**14 kDa phosphohistidine phosphatase isoform X8 (XP_020936881.1), Sus scrofa**

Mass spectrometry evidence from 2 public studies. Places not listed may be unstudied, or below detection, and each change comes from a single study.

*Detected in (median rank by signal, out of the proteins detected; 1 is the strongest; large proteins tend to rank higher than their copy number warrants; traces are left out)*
skeletal muscle | rank 360 of 1800 (2 studies, 320 to 390)
triceps brachii muscle | rank 290 of 950 (1 study)
biceps femoris muscle | rank 330 of 910 (1 study)
heart | rank 520 of 1300 (2 studies, 440 to 590)
skeletal muscle (thigh) | rank 610 of 1700 (1 study)
skeletal muscle (upper arm) | rank 610 of 1600 (1 study)